# Pum3 (Pumilio homolog 3) in Rattus norvegicus [Q562C7]

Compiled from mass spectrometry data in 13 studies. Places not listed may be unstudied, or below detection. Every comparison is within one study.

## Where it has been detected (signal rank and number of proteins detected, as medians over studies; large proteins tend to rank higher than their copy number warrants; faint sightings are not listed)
• INS-1 832/13 cells; #950 of 3200 (1 study)
• RCS cells; #1200 of 3400 (1 study)
• heart primordium; #2000 of 7200 (1 study)
• INS-1 cells; #1800 of 5000 (1 study)
• cardiomyocyte-neuron co-culture; #1600 of 2500 (1 study)
• primitive heart tube; #2900 of 7100 (1 study)
• astrocytes; #2500 of 3700 (1 study)
• INS-1E cells; #4300 of 10000 (1 study)
• bone marrow mesenchymal stromal cells; #3800 of 7300 (1 study)
• NR8383 cells; #3600 of 6000 (1 study)
• neurointermediate lobe of pituitary; #4100 of 7800 (1 study)
• heart; #4600 of 6700 (1 study)

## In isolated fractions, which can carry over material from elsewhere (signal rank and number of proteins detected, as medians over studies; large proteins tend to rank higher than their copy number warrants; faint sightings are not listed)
• INS-1E cells, nucleus; #1200 of 9300 (1 study)

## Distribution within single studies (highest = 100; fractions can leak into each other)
• fractions of INS-1E cells: nucleus 100, membranes 11, whole 10, cytoplasm 2

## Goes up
• bile acid diet (1% w/w, 10 days) vs control diet [colonic epithelial cells isolated from male Wistar Munich rats]: 1.5× (n=5)
• 24 h after oleic acid vs before treatment [lung tissue of rats]: 1.5× (n=3)

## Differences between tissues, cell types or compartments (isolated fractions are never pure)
• cytoplasm vs total lysate [Rattus norvegicus INS-1E cells]: 9.7× lower (n=3)
• nucleus vs total lysate [Rattus norvegicus INS-1E cells]: 9× higher (n=3)